# L-serine dehydratase (tdcG-III), Pseudomonas putida [Q88I57]

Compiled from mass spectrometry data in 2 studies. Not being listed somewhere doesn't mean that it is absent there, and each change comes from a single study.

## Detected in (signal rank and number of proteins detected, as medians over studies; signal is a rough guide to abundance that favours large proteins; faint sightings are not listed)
cultured cells  rank 1200 of 2600 (1 study)

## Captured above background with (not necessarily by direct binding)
PQQ2 probe vs native PQQ [Pseudomonas putida KT2440 cells labeled in situ and enriched on streptavidin]: 3× (n=4)
PQQ4 probe vs native PQQ [Pseudomonas putida KT2440 cells labeled in situ and enriched on streptavidin]: 3.2× (n=4)